Title: Acid sphingomyelinase-like phosphodiesterase (SMPDL3A), Gallus gallus [A0A3Q2TWN1]

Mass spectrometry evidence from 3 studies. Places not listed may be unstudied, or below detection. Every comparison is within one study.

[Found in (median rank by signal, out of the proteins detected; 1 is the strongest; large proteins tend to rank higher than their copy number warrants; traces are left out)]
bursa of Fabricius (Gallus gallus with Reticuloendotheliosis virus) — no. 3400 of 5600 (1 study)

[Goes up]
chondrogenic micromass cultures from chicken embryonic limb bud chondroprogenitor cells | day 6 vs day 1 of chondrogenic culture | quantified only in Day 6 (n=3)

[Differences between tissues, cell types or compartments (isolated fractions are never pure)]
Gallus gallus embryo cells | migrasomes (collagen) vs cell body | 1.5× higher (n=3)